Chlorocebus sabaeus Stromal cell derived factor 2 like 1 (SDF2L1) [A0A0D9RM24]

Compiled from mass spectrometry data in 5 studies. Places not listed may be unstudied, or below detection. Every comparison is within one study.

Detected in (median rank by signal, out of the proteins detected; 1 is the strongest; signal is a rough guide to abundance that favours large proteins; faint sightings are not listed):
Vero E6 cells (Chlorocebus sabaeus with Severe acute respiratory syndrome coronavirus 2)  rank 1300 of 3400 (4 studies, 1000 to 2000)
Vero E6 cells  rank 1900 of 6100 (1 study)
COS-7 cells  rank 2700 of 7900 (1 study)